Title: S100A2, Protein S100-A2, Bos taurus

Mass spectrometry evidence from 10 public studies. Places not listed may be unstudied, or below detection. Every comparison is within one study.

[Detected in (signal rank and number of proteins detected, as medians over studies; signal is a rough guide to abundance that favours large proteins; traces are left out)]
- rumen wall: rank 10 of 560 (1 study)
- submandibular gland: rank 74 of 3100 (1 study)
- endometrial epithelial cells: rank 240 of 1700 (1 study)
- rumen epithelium: rank 360 of 3000 (1 study)
- MDBK cells: rank 500 of 3100 (1 study)
- MDBK cells (Bos taurus with Caprine alphaherpesvirus 1): rank 530 of 3100 (1 study)
- liver: rank 410 of 720 (1 study)
- kidney: rank 1900 of 5200 (1 study)
- anterior pituitary: rank 1900 of 3800 (1 study)

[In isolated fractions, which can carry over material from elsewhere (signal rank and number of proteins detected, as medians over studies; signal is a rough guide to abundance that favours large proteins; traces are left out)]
- uterine fluid, extracellular vesicles: rank 50 of 2100 (1 study)

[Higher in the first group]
- culture medium of knee articular cartilage explants from 1-2-week-old calves | TNFα/IL-6/sIL-6R cytokines vs untreated | 4.4x (n=3)
- culture medium of knee articular cartilage explants from 1-2-week-old calves | injury plus cytokines vs untreated | 8.5x (n=3)
- primary bovine myoblast lines derived from skeletal muscle and expanded in culture | conventional differentiation medium vs undifferentiated myoblasts in myoblast medium | 2.9x (n=2)

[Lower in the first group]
- culture medium of knee articular cartilage explants from 1-2-week-old calves | dexamethasone vs none, both with cytokines | 3.2x (n=3)
- culture medium of knee articular cartilage explants from 1-2-week-old calves | dexamethasone vs none, both with injury plus cytokines | 2.6x (n=3)